# Slc37a1 – Glucose-6-phosphate exchanger SLC37A1, Mus musculus

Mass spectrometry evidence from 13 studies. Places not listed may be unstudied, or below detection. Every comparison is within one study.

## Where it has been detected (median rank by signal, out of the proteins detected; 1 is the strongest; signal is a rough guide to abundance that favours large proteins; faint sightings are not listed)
• colon epithelium (Mus musculus with Citrobacter rodentium)	#2400 of 6300 (1 study)
• NIH-3T3 cells	#2700 of 5700 (1 study)
• colon epithelial cells	#3500 of 7300 (2 studies, 2900 to 4000)
• gastric epithelial cells	#2900 of 4400 (1 study)
• intestinal epithelial cells	#3900 of 7300 (1 study)
• colon	#4700 of 9400 (2 studies, 4600 to 4800)
• proximal colon	#3700 of 5900 (1 study)
• distal colon	#4200 of 6000 (1 study)
• blood progenitor cells	#4900 of 8300 (1 study)

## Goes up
• FOXK1 overexpression vs empty vector, both activated with CD3/CD28 for 48 h — primary CD4+ T cells from mice transduced with a Foxk1 vector vs primary CD4+ T cells from mice transduced with an empty vector — 1.8× (n=4)
• CD3/CD28 activation for 24 h vs non-stimulated, empty vector — primary CD4+ T cells from mice transduced with an empty vector — quantified only in Control 24 h (n=4)
• CD3/CD28 activation for 48 h vs non-stimulated, empty vector — primary CD4+ T cells from mice transduced with an empty vector — quantified only in Control 48 h (n=4)
• wild-type C. rodentium-attached cells (6 dpi) vs uninfected — EpCAM+ colonic epithelial cells sorted from distal colon of C57BL/6 mice — 1.5× (n=3)
• CRM12 C. rodentium-attached cells (6 dpi) vs uninfected — EpCAM+ colonic epithelial cells sorted from distal colon of C57BL/6 mice — 1.7× (n=3)
• wild-type Citrobacter rodentium infection vs uninfected — intestinal epithelial cells isolated from the colon of mice — 1.3× (n=2)

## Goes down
• Compound 27 Elovl1 inhibitor (7 days) vs vehicle — membrane fraction of bone marrow cells from INR leukemic mice co-cultured with bone marrow endothelial cells — 1.6× (n=3)
• treated vs untreated — proximal colon of mice — 1.8× (n=8)